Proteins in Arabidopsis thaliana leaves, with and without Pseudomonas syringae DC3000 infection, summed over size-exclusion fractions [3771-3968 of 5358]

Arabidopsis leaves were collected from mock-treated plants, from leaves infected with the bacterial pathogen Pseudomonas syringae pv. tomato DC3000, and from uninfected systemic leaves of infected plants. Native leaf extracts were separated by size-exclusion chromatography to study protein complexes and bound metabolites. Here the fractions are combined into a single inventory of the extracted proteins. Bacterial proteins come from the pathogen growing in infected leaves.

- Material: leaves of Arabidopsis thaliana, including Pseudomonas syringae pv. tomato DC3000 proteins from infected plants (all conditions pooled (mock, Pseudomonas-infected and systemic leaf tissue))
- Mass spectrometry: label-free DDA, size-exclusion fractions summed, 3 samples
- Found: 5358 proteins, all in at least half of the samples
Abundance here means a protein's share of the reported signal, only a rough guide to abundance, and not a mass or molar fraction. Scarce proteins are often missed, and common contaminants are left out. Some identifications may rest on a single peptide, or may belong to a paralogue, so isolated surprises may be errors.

| Rank | Gene | Protein id | Description | Matched species | Amount (ppm) |
| --- | --- | --- | --- | --- | --- |
| 3771 | At5g35735 | Q9FKH6 | Cytochrome b561 and DOMON domain-containing protein At5g35735 | Arabidopsis thaliana | 3.6 |
| 3772 | VHA-E3 | P0CAN7 | V-type proton ATPase subunit E3 | Arabidopsis thaliana | 3.6 |
| 3773 | trxB | Q887V5 | Thioredoxin reductase | Pseudomonas syringae | 3.6 |
| 3774 | At3g54970 | Q8VZN6 | D-aminoacid aminotransferase-like PLP-dependent enzymes superfamily protein | Arabidopsis thaliana | 3.6 |
| 3775 | At1g25211 | P0DI06 | F-box/kelch-repeat protein At1g25211 | Arabidopsis thaliana | 3.6 |
| 3776 | hom | Q886U6 | Homoserine dehydrogenase | Pseudomonas syringae | 3.6 |
| 3777 | At4g32285 | Q8S9J8 | Probable clathrin assembly protein At4g32285 | Arabidopsis thaliana | 3.6 |
| 3778 | At3g10970 | F4J510 | Haloacid dehalogenase-like hydrolase (HAD) superfamily protein | Arabidopsis thaliana | 3.6 |
| 3779 | At2g43590 | O24658 | Endochitinase At2g43590 | Arabidopsis thaliana | 3.6 |
| 3780 | At3g01980 | Q9SG99 | NAD(P)-binding Rossmann-fold superfamily protein | Arabidopsis thaliana | 3.6 |
| 3781 | APX3 | Q42564 | L-ascorbate peroxidase 3 | Arabidopsis thaliana | 3.6 |
| 3782 | FBN6 | F4K2P2 | Plastid-lipid associated protein PAP / fibrillin family protein | Arabidopsis thaliana | 3.6 |
| 3783 | At1g08050 | Q9LN03 | T6D22.13 | Arabidopsis thaliana | 3.6 |
| 3784 | UGLYAH | Q8GXV5 | (S)-ureidoglycine aminohydrolase | Arabidopsis thaliana | 3.6 |
| 3785 | At5g45020 | Q9FL95 | AT5g45020/K21C13_21 | Arabidopsis thaliana | 3.6 |
| 3786 | PPA4 | Q9LFF9 | Soluble inorganic pyrophosphatase 4 | Arabidopsis thaliana | 3.6 |
| 3787 | JMJ21 | Q9M9E8 | Lysine-specific demethylase JMJ21 | Arabidopsis thaliana | 3.6 |
| 3788 | At5g10810 | Q96319 | Enhancer of rudimentary homolog | Arabidopsis thaliana | 3.6 |
| 3789 | At4g34412 | Q6NMZ4 | At4g34412 | Arabidopsis thaliana | 3.6 |
| 3790 | O3L6 | Q945P6 | Protein OXIDATIVE STRESS 3 LIKE 6 | Arabidopsis thaliana | 3.6 |
| 3791 | At2g27730 | Q9ZUX4 | Uncharacterized protein At2g27730, mitochondrial | Arabidopsis thaliana | 3.6 |
| 3792 | PSPTO_5060 | Q87V80 | L-threonate dehydrogenase | Pseudomonas syringae | 3.6 |
| 3793 | At2g37160 | F4IQ11 | Transducin/WD40 repeat-like superfamily protein | Arabidopsis thaliana | 3.6 |
| 3794 | CRR7 | Q9FL87 | Protein CHLORORESPIRATORY REDUCTION 7, chloroplastic | Arabidopsis thaliana | 3.6 |
| 3795 | hisD | Q87WV5 | Histidinol dehydrogenase | Pseudomonas syringae | 3.6 |
| 3796 | HAG3 | Q93ZR1 | Elongator complex protein 3 | Arabidopsis thaliana | 3.5 |
| 3797 | MTV1 | Q9C5H4 | Protein MODIFIED TRANSPORT TO THE VACUOLE 1 | Arabidopsis thaliana | 3.5 |
| 3798 | CSN7 | Q94JU3 | COP9 signalosome complex subunit 7 | Arabidopsis thaliana | 3.5 |
| 3799 | RBCX1 | Q94AU9 | Chaperonin-like RBCX protein 1, chloroplastic | Arabidopsis thaliana | 3.5 |
| 3800 | opgG | Q87UY0 | Glucans biosynthesis protein G | Pseudomonas syringae | 3.5 |
| 3801 | SBT1.5 | Q9LUM3 | Subtilisin-like protease SBT1.5 | Arabidopsis thaliana | 3.5 |
| 3802 | rsfS | Q87VV8 | Ribosomal silencing factor RsfS | Pseudomonas syringae | 3.5 |
| 3803 | PPC3 | Q84VW9 | Phosphoenolpyruvate carboxylase 3 | Arabidopsis thaliana | 3.5 |
| 3804 | ABCB28 | F4JSM3 | Non-intrinsic ABC protein 8 | Arabidopsis thaliana | 3.5 |
| 3805 | At3g52300 | Q9FT52 | ATP synthase subunit d, mitochondrial | Arabidopsis thaliana | 3.5 |
| 3806 | CNX5 | A0A1P8B9T0 | Co-factor for nitrate, reductase and xanthine dehydrogenase 5 | Arabidopsis thaliana | 3.5 |
| 3807 | SKI3 | F4I3Z5 | Tetratricopeptide repeat protein SKI3 | Arabidopsis thaliana | 3.5 |
| 3808 | OEX1 | F4J5Q0 | 5'-3' exonuclease family protein | Arabidopsis thaliana | 3.5 |
| 3809 | HUB1 | Q8RXD6 | E3 ubiquitin-protein ligase BRE1-like 1 | Arabidopsis thaliana | 3.5 |
| 3810 | ELF9 | Q9LF02 | At5g16260 | Arabidopsis thaliana | 3.5 |
| 3811 | PFD6 | Q2HIK4 | Prefoldin subunit 6 | Arabidopsis thaliana | 3.5 |
| 3812 | RBP47A | F4I3B3 | Polyadenylate-binding protein RBP47A | Arabidopsis thaliana | 3.5 |
| 3813 | PSPTO_5271 | Q87UM5 | Histidine transporter, periplasmic histidine-binding protein | Pseudomonas syringae | 3.5 |
| 3814 | MBG8.21 | Q9FFT6 | AT5g54940/MBG8_21 | Arabidopsis thaliana | 3.5 |
| 3815 | At5g10620 | Q9LXB4 | Putative RNA methyltransferase At5g10620 | Arabidopsis thaliana | 3.5 |
| 3816 | INVD | F4I2X9 | Probable alkaline/neutral invertase D | Arabidopsis thaliana | 3.5 |
| 3817 | NOP56 | Q9SGT7 | Nucleolar protein 56 | Arabidopsis thaliana | 3.4 |
| 3818 | SAE1A | Q8VY78 | SUMO-activating enzyme subunit 1A | Arabidopsis thaliana | 3.4 |
| 3819 | dl4380w | O23514 | At4g16710 | Arabidopsis thaliana | 3.4 |
| 3820 | modA | Q881C3 | Molybdate ABC transporter, periplasmic molybdate-binding protein | Pseudomonas syringae | 3.4 |
| 3821 | ZEU1 | Q0WW55 | Thymidylate kinase | Arabidopsis thaliana | 3.4 |
| 3822 | MPK12 | F4IH84 | mitogen-activated protein kinase | Arabidopsis thaliana | 3.4 |
| 3823 | acdA | Q87YT6 | 3-sulfinopropanoyl-CoA desulfinase | Pseudomonas syringae | 3.4 |
| 3824 | ICP55 | F4HZG9 | Intermediate cleaving peptidase 55, mitochondrial | Arabidopsis thaliana | 3.4 |
| 3825 | TPR10 | Q9SR03 | Ankyrin repeat family protein | Arabidopsis thaliana | 3.4 |
| 3826 | MTE17.25 | Q5HZ03 | At5g55530 | Arabidopsis thaliana | 3.4 |
| 3827 | MED25 | Q7XYY2 | Mediator of RNA polymerase II transcription subunit 25 | Arabidopsis thaliana | 3.4 |
| 3828 | At2g35010 | O64764 | Thioredoxin O1, mitochondrial | Arabidopsis thaliana | 3.4 |
| 3829 | At4g20930 | Q9SUC0 | Probable 3-hydroxyisobutyrate dehydrogenase, mitochondrial | Arabidopsis thaliana | 3.4 |
| 3830 | At5g06120 | A0A1P8BC62 | ARM repeat superfamily protein | Arabidopsis thaliana | 3.4 |
| 3831 | At4g21110 | O49553 | AT4g21110/F7J7_50 | Arabidopsis thaliana | 3.4 |
| 3832 | glnE | Q87VD5 | Bifunctional glutamine synthetase adenylyltransferase/adenylyl-removing enzyme | Pseudomonas syringae | 3.4 |
| 3833 | GC1 | Q9SJU9 | Epimerase family protein SDR39U1 homolog, chloroplastic | Arabidopsis thaliana | 3.4 |
| 3834 | At5g07940 | A0A1P8BDJ5 | Dentin sialophosphoprotein-like protein | Arabidopsis thaliana | 3.4 |
| 3835 | CYP97C1 | Q6TBX7 | Carotene epsilon-monooxygenase, chloroplastic | Arabidopsis thaliana | 3.4 |
| 3836 | FIS1A | Q9M1J1 | Mitochondrial fission 1 protein A | Arabidopsis thaliana | 3.4 |
| 3837 | At5g01260 | A0A1P8BC56 | Carbohydrate-binding-like fold | Arabidopsis thaliana | 3.4 |
| 3838 | PSAN | P49107 | Photosystem I reaction center subunit N, chloroplastic | Arabidopsis thaliana | 3.4 |
| 3839 | SWI3D | Q8VY05 | SWI/SNF complex subunit SWI3D | Arabidopsis thaliana | 3.4 |
| 3840 | At3g19870 | F4JCE9 | AP-5 complex subunit beta-like protein | Arabidopsis thaliana | 3.3 |
| 3841 | PRP31 | Q8RXN6 | U4/U6 small nuclear ribonucleoprotein Prp31 homolog | Arabidopsis thaliana | 3.3 |
| 3842 | At2g32160 | F4IST0 | carnosine N-methyltransferase | Arabidopsis thaliana | 3.3 |
| 3843 | LIP5 | Q9SZ15 | Protein HOMOLOG OF MAMMALIAN LYST-INTERACTING PROTEIN 5 | Arabidopsis thaliana | 3.3 |
| 3844 | BSL3 | F4IFQ0 | Serine/threonine-protein phosphatase | Arabidopsis thaliana | 3.3 |
| 3845 | DCP2 | Q8GW31 | mRNA-decapping enzyme subunit 2 | Arabidopsis thaliana | 3.3 |
| 3846 | HMGB2 | O49596 | High mobility group B protein 2 | Arabidopsis thaliana | 3.3 |
| 3847 | PSPTO_3490 | Q87ZD9 | Sugar ABC transporter, periplasmic sugar-binding protein | Pseudomonas syringae | 3.3 |
| 3848 | At4g37020 | Q9FPI7 | AT4g37020 | Arabidopsis thaliana | 3.3 |
| 3849 | fumC | Q885V0 | Fumarate hydratase class II | Pseudomonas syringae | 3.3 |
| 3850 | MEFG2 | F4IW10 | Elongation factor G-2, mitochondrial | Arabidopsis thaliana | 3.3 |
| 3851 | RPS11B | O65569 | Small ribosomal subunit protein uS17y | Arabidopsis thaliana | 3.3 |
| 3852 | DCP5 | Q9C658 | Protein decapping 5 | Arabidopsis thaliana | 3.3 |
| 3853 | At1g28660 | Q9FPE4 | GDSL esterase/lipase At1g28660 | Arabidopsis thaliana | 3.3 |
| 3854 | cynS | Q885A6 | Cyanate hydratase | Pseudomonas syringae | 3.3 |
| 3855 | MHJ24.11 | Q93Z49 | AT5g64130/MHJ24_11 | Arabidopsis thaliana | 3.3 |
| 3856 | BCDH BETA1 | Q9SAV3 | 2-oxoisovalerate dehydrogenase subunit beta 1, mitochondrial | Arabidopsis thaliana | 3.3 |
| 3857 | PSPTO_2182 | Q884B3 | Oxidoreductase, zinc-binding protein | Pseudomonas syringae | 3.3 |
| 3858 | BSD2 | Q9SN73 | Protein BUNDLE SHEATH DEFECTIVE 2, chloroplastic | Arabidopsis thaliana | 3.3 |
| 3859 | PP2A3 | Q07100 | Serine/threonine-protein phosphatase PP2A-3 catalytic subunit | Arabidopsis thaliana | 3.2 |
| 3860 | VTE1 | Q94FY7 | Tocopherol cyclase, chloroplastic | Arabidopsis thaliana | 3.2 |
| 3861 | MMS19 | Q0WVF8 | MMS19 nucleotide excision repair protein homolog | Arabidopsis thaliana | 3.2 |
| 3862 | glgB | Q881X0 | 1,4-alpha-glucan branching enzyme GlgB | Pseudomonas syringae | 3.2 |
| 3863 | accA | Q886M7 | Acetyl-coenzyme A carboxylase carboxyl transferase subunit alpha | Pseudomonas syringae | 3.2 |
| 3864 | At4g24880 | Q93ZD6 | Snurportin-1 | Arabidopsis thaliana | 3.2 |
| 3865 | purA | Q87VJ9 | Adenylosuccinate synthetase | Pseudomonas syringae | 3.2 |
| 3866 | ML5 | Q8VWF5 | Protein MEI2-like 5 | Arabidopsis thaliana | 3.2 |
| 3867 | SYN4 | Q8W1Y0 | Sister chromatid cohesion 1 protein 4 | Arabidopsis thaliana | 3.2 |
| 3868 | At3g07010 | A0A1I9LSL6 | Pectate lyase | Arabidopsis thaliana | 3.2 |
| 3869 | SBT2.3 | Q9FI12 | Subtilisin-like protease SBT2.3 | Arabidopsis thaliana | 3.2 |
| 3870 | cpoB | Q87Y42 | Cell division coordinator CpoB | Pseudomonas syringae | 3.2 |
| 3871 | SCE1 | Q42551 | SUMO-conjugating enzyme SCE1 | Arabidopsis thaliana | 3.2 |
| 3872 | FATA | Q42561 | Oleoyl-acyl carrier protein thioesterase 1, chloroplastic | Arabidopsis thaliana | 3.2 |
| 3873 | gltX | Q884C8 | Glutamate--tRNA ligase | Pseudomonas syringae | 3.2 |
| 3874 | MOS4 | Q949S9 | Pre-mRNA-splicing factor SPF27 homolog | Arabidopsis thaliana | 3.2 |
| 3875 | KEA1 | Q9ZTZ7 | K(+) efflux antiporter 1, chloroplastic | Arabidopsis thaliana | 3.2 |
| 3876 | TIL | Q9FGT8 | Temperature-induced lipocalin-1 | Arabidopsis thaliana | 3.2 |
| 3877 | UGT89B1 | Q9C9B0 | Flavonol 3-O-glucosyltransferase UGT89B1 | Arabidopsis thaliana | 3.2 |
| 3878 | At1g64760 | Q6NKW9 | Glucan endo-1,3-beta-glucosidase 8 | Arabidopsis thaliana | 3.2 |
| 3879 | At5g48380 | Q9ASS4 | Probably inactive leucine-rich repeat receptor-like protein kinase At5g48380 | Arabidopsis thaliana | 3.2 |
| 3880 | GEM | Q8S8F8 | GLABRA2 expression modulator | Arabidopsis thaliana | 3.2 |
| 3881 | OTU4 | Q8LBZ4 | OVARIAN TUMOR DOMAIN-containing deubiquitinating enzyme 4 | Arabidopsis thaliana | 3.1 |
| 3882 | PHOX3 | A0A1P8BHR8 | Octicosapeptide/Phox/Bem1p (PB1) domain-containing protein / tetratricopeptide repeat (TPR)-containing protein | Arabidopsis thaliana | 3.1 |
| 3883 | MORF5 | Q9C7Y2 | Multiple organellar RNA editing factor 5, chloroplastic/mitochondrial | Arabidopsis thaliana | 3.1 |
| 3884 | GH3.17 | Q9FZ87 | Indole-3-acetic acid-amido synthetase GH3.17 | Arabidopsis thaliana | 3.1 |
| 3885 | TPS7 | Q9LMI0 | Probable alpha,alpha-trehalose-phosphate synthase [UDP-forming] 7 | Arabidopsis thaliana | 3.1 |
| 3886 | VAMP713 | Q9LFP1 | Vesicle-associated membrane protein 713 | Arabidopsis thaliana | 3.1 |
| 3887 | NAA20 | Q8LGI8 | N-terminal acetyltransferase B complex catalytic subunit NAA20 | Arabidopsis thaliana | 3.1 |
| 3888 | PME35 | Q9LYT5 | Probable pectinesterase/pectinesterase inhibitor 35 | Arabidopsis thaliana | 3.1 |
| 3889 | PNSL4 | F4JW56 | peptidylprolyl isomerase | Arabidopsis thaliana | 3.1 |
| 3890 | At3g58530 | Q8LB33 | F-box protein At3g58530 | Arabidopsis thaliana | 3.1 |
| 3891 | PTAC6 | Q9XI19 | PLASTID TRANSCRIPTIONALLY ACTIVE protein 6, chloroplastic | Arabidopsis thaliana | 3.1 |
| 3892 | At3g01660 | Q9SS89 | At3g01660 | Arabidopsis thaliana | 3.1 |
| 3893 | RKL1 | Q9LP77 | Probable inactive receptor kinase At1g48480 | Arabidopsis thaliana | 3.1 |
| 3894 | RALFL33 | Q8L9P8 | Protein RALF-like 33 | Arabidopsis thaliana | 3.1 |
| 3895 | NIT4 | P46011 | Bifunctional nitrilase/nitrile hydratase NIT4 | Arabidopsis thaliana | 3.1 |
| 3896 | At1g27150 | Q9LFX3 | T7N9.21 | Arabidopsis thaliana | 3.1 |
| 3897 | LACS2 | Q9XIA9 | Long chain acyl-CoA synthetase 2 | Arabidopsis thaliana | 3.1 |
| 3898 | glmU | Q87TT6 | Bifunctional protein GlmU | Pseudomonas syringae | 3.1 |
| 3899 | PSPTO_4885 | Q87VQ0 | Branched-chain amino acid ABC transporter, periplasmic amino acid-binding protein | Pseudomonas syringae | 3.1 |
| 3900 | CERK1 | A8R7E6 | Chitin elicitor receptor kinase 1 | Arabidopsis thaliana | 3.1 |
| 3901 | SCD1 | Q8RXA7 | DENN domain and WD repeat-containing protein SCD1 | Arabidopsis thaliana | 3.1 |
| 3902 | At3g25150 | Q8VYJ4 | AT3g25150/MJL12_9 | Arabidopsis thaliana | 3.1 |
| 3903 | At3g45190 | A0A1I9LLZ2 | SIT4 phosphatase-associated family protein | Arabidopsis thaliana | 3.1 |
| 3904 | REC3 | A0A1P8ATX7 | Tetratricopeptide repeat (TPR)-like superfamily protein | Arabidopsis thaliana | 3.1 |
| 3905 | AUXILIN-LIKE3 | Q9XI12 | At1g21660 | Arabidopsis thaliana | 3.1 |
| 3906 | MKK1 | Q94A06 | Mitogen-activated protein kinase kinase 1 | Arabidopsis thaliana | 3.1 |
| 3907 | RPP13L4 | Q38834 | Disease resistance RPP13-like protein 4 | Arabidopsis thaliana | 3.1 |
| 3908 | gltB | Q87V18 | Glutamate synthase [NADPH] large chain | Pseudomonas syringae | 3.1 |
| 3909 | aruG | Q885J8 | Arginine N-succinyltransferase | Pseudomonas syringae | 3.1 |
| 3910 | At3g46030 | Q9LZT0 | Histone H2B.7 | Arabidopsis thaliana | 3.1 |
| 3911 | ssb | Q889U1 | Single-stranded DNA-binding protein | Pseudomonas syringae | 3.1 |
| 3912 | edd | Q887K4 | Phosphogluconate dehydratase | Pseudomonas syringae | 3 |
| 3913 | JAC1 | Q9C9Q4 | J domain-containing protein required for chloroplast accumulation response 1 | Arabidopsis thaliana | 3 |
| 3914 | At5g16400 | Q9XFH9 | Thioredoxin F2, chloroplastic | Arabidopsis thaliana | 3 |
| 3915 | At3g26560 | Q38953 | Probable pre-mRNA-splicing factor ATP-dependent RNA helicase DEAH5 | Arabidopsis thaliana | 3 |
| 3916 | lon-1 | Q87YR8 | Lon protease | Pseudomonas syringae | 3 |
| 3917 | gabT-1 | Q88AX4 | 4-aminobutyrate aminotransferase | Pseudomonas syringae | 3 |
| 3918 | MKN22.4 | Q9LVC1 | Similarity to carboxyl-terminal proteinase | Arabidopsis thaliana | 3 |
| 3919 | CHAT | Q9SRQ2 | (Z)-3-hexen-1-ol acetyltransferase | Arabidopsis thaliana | 3 |
| 3920 | At5g04520 | Q9LZ73 | 3-oxoacyl-[acyl-carrier-protein] synthase-like protein | Arabidopsis thaliana | 3 |
| 3921 | MPF21.12 | Q1WWI8 | At5g50110 | Arabidopsis thaliana | 3 |
| 3922 | At5g63180 | Q93Z25 | Probable pectate lyase 22 | Arabidopsis thaliana | 3 |
| 3923 | At3g12760 | Q9LTV9 | Defective in cullin neddylation protein | Arabidopsis thaliana | 3 |
| 3924 | MSRB5 | Q9ZS91 | Peptide methionine sulfoxide reductase B5 | Arabidopsis thaliana | 3 |
| 3925 | CLASP | Q8RWY6 | CLIP-associated protein | Arabidopsis thaliana | 3 |
| 3926 | VHA-G2 | O82629 | V-type proton ATPase subunit G2 | Arabidopsis thaliana | 3 |
| 3927 | DWA2 | Q6NPN9 | WD repeat-containing protein DWA2 | Arabidopsis thaliana | 3 |
| 3928 | CFIS2 | Q8GXS3 | Pre-mRNA cleavage factor Im 25 kDa subunit 2 | Arabidopsis thaliana | 3 |
| 3929 | At1g71180 | Q949M8 | Probable 3-hydroxyisobutyrate dehydrogenase-like 3, mitochondrial | Arabidopsis thaliana | 3 |
| 3930 | GH3.6 | Q9LSQ4 | Indole-3-acetic acid-amido synthetase GH3.6 | Arabidopsis thaliana | 3 |
| 3931 | At1g30720 | Q9SA87 | Berberine bridge enzyme-like 10 | Arabidopsis thaliana | 3 |
| 3932 | rfbC-2 | Q87UA8 | dTDP-4-dehydrorhamnose 3,5-epimerase | Pseudomonas syringae | 3 |
| 3933 | CPN60BETA4 | A0A1P8ATA4 | TCP-1/cpn60 chaperonin family protein | Arabidopsis thaliana | 3 |
| 3934 | MKK4 | O80397 | Mitogen-activated protein kinase kinase 4 | Arabidopsis thaliana | 3 |
| 3935 | PSPTO_0072 | Q88BE5 | Endoribonuclease L-PSP, putative | Pseudomonas syringae | 3 |
| 3936 | AUG3 | Q0WQE7 | AUGMIN subunit 3 | Arabidopsis thaliana | 3 |
| 3937 | At1g64880 | Q6GKU7 | At1g64880 | Arabidopsis thaliana | 3 |
| 3938 | At1g23960 | Q8RXM6 | UPF0725 protein At1g23960 | Arabidopsis thaliana | 3 |
| 3939 | TRX4 | Q39239 | Thioredoxin H4 | Arabidopsis thaliana | 3 |
| 3940 | At5g19110 | F4JZM1 | Eukaryotic aspartyl protease family protein | Arabidopsis thaliana | 3 |
| 3941 | At1g22280 | Q9LME4 | Probable protein phosphatase 2C 9 | Arabidopsis thaliana | 3 |
| 3942 | PSPTO_3264 | Q880A8 | Hydrolase, alpha/beta fold family | Pseudomonas syringae | 3 |
| 3943 | PER32 | Q9LHB9 | Peroxidase 32 | Arabidopsis thaliana | 3 |
| 3944 | PSPTO_4380 | Q87X10 | 2,3-dihydroxy-2,3-dihydro-p-cumate dehydrogenase | Pseudomonas syringae | 3 |
| 3945 | CSP4 | Q38896 | Cold shock domain-containing protein 4 | Arabidopsis thaliana | 3 |
| 3946 | dnaN | Q88BK2 | Beta sliding clamp | Pseudomonas syringae | 2.9 |
| 3947 | phoB | Q87U38 | Phosphate regulon transcriptional regulatory protein PhoB | Pseudomonas syringae | 2.9 |
| 3948 | AAE2 | Q9SEY5 | Isovalerate--CoA ligase AAE2 | Arabidopsis thaliana | 2.9 |
| 3949 | BUB3.1 | Q9LJN8 | Mitotic checkpoint protein BUB3.1 | Arabidopsis thaliana | 2.9 |
| 3950 | VAMP711 | O49377 | Vesicle-associated membrane protein 711 | Arabidopsis thaliana | 2.9 |
| 3951 | EMB1067 | F4IW52 | 2'-phosphotransferase | Arabidopsis thaliana | 2.9 |
| 3952 | SP1L3 | Q9S7P8 | Protein SPIRAL1-like 3 | Arabidopsis thaliana | 2.9 |
| 3953 | ndhN | Q9LVM2 | NAD(P)H-quinone oxidoreductase subunit N, chloroplastic | Arabidopsis thaliana | 2.9 |
| 3954 | T32M21_20 | Q9LZ83 | At5g04420 | Arabidopsis thaliana | 2.9 |
| 3955 | MZN1.18 | Q8VXX3 | HSP20-like chaperones superfamily protein | Arabidopsis thaliana | 2.9 |
| 3956 | moaB | Q883K5 | Molybdenum cofactor biosynthesis protein B | Pseudomonas syringae | 2.9 |
| 3957 | SCPL27 | Q9SFB5 | Serine carboxypeptidase-like 27 | Arabidopsis thaliana | 2.9 |
| 3958 | T20K12.100 | Q9M2E4 | AT3g61200/T20K12_100 | Arabidopsis thaliana | 2.9 |
| 3959 | At3g55140 | F4JF98 | Pectate lyase | Arabidopsis thaliana | 2.9 |
| 3960 | EIF2A | Q9FE78 | Eukaryotic translation initiation factor 2 subunit alpha | Arabidopsis thaliana | 2.9 |
| 3961 | ATJ2 | P42825 | Chaperone protein dnaJ 2 | Arabidopsis thaliana | 2.9 |
| 3962 | FOLB1 | Q9SF23 | Dihydroneopterin aldolase 1 | Arabidopsis thaliana | 2.9 |
| 3963 | TRM2A | Q9LU28 | RNA methyltransferase family protein | Arabidopsis thaliana | 2.9 |
| 3964 | RH39 | Q56X76 | DEAD-box ATP-dependent RNA helicase 39 | Arabidopsis thaliana | 2.9 |
| 3965 | AAK6 | Q9FJI1 | Adenylate kinase isoenzyme 6 homolog | Arabidopsis thaliana | 2.9 |
| 3966 | GLO4 | Q9LJH5 | Peroxisomal (S)-2-hydroxyacid oxidase GLO4 | Arabidopsis thaliana | 2.9 |
| 3967 | SYP122 | Q9SVC2 | Syntaxin-122 | Arabidopsis thaliana | 2.9 |
| 3968 | KINB2 | Q9SCY5 | SNF1-related protein kinase regulatory subunit beta-2 | Arabidopsis thaliana | 2.9 |